**Nitrososphaera viennensis Nitrogen regulatory protein P-II (glnB) [A0A060HHF7]**

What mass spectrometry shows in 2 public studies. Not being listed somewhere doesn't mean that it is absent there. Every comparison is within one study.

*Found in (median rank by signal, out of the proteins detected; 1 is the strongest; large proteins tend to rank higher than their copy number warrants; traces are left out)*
- cultured cells	no. 430 of 1100 (2 studies, 350 to 500)

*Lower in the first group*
- 0.1 mM vs 2 mM inorganic carbon, with catalase [Nitrososphaera viennensis strain EN76 cultures]: 2.8× (n=9)
- 0 mM vs 0.25 mM inorganic carbon, with pyruvate [Nitrososphaera viennensis strain EN76 cultures]: 11× (n=5)